== Neurospora crassa stk-52 Serine/threonine-protein kinase RIO1 ==

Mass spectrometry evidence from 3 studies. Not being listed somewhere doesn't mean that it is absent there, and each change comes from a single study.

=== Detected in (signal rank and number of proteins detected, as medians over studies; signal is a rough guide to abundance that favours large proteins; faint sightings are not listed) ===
conidia  no. 1200 of 3600 (1 study)
cultured cells  no. 1500 of 3200 (2 studies, 1400 to 1700)
mycelium  no. 1600 of 3600 (1 study)